# dop-3 (Dopamine receptor 3) in Caenorhabditis elegans

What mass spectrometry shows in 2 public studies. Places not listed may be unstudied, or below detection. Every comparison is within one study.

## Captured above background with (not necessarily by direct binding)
- SUTU-7::TurboID pull-down vs rab-3 promoter TurboID control pull-down [streptavidin pull-downs from whole-worm lysates of Caenorhabditis elegans]: 14x (n=3)
- SUTU-7::TurboID pull-down vs SEC-61.B TurboID control [streptavidin pull-downs of biotinylated proteins from whole L4/young adult Caenorhabditis elegans MP3 strain]: quantified only in SUTU-7 bait (n=3)
- SUTU-7::TurboID pull-down in maco-1 mutant vs SEC-61.B TurboID control [streptavidin pull-downs of biotinylated proteins from whole L4/young adult Caenorhabditis elegans MP3 strain]: quantified only in SUTU-7 in maco-1 mutant (n=3)